== LOC100274585 (Dirigent protein), Zea mays ==

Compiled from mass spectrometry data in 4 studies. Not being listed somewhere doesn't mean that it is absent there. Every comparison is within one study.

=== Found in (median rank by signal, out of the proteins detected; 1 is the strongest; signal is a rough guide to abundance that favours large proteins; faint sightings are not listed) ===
* root (Zea mays with Herbaspirillum seropedicae) [#530 of 1000 (1 study)]
* root [#690 of 1600 (2 studies, 380 to 1000)]

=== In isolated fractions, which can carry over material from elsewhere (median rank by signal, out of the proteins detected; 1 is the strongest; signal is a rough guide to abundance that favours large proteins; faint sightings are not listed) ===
* leaf, depleted of abundant proteins [#420 of 2100 (1 study)]

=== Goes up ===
* low nitrogen (10% N) vs high nitrogen (100% N), in leaves of popcorn inbred line L80 (low nitrogen use efficiency) at V6 stage: 1.7x (n=3)
* drought (10 days) vs well-watered, in inbred B73, in RuBisCO-depleted leaf extracts of maize inbred B73: 1.5x (n=3)
* low nitrogen (10% N) vs high nitrogen (100% N), in roots of popcorn inbred line P2 (high nitrogen use efficiency) at V6 stage: 1.7x (n=3)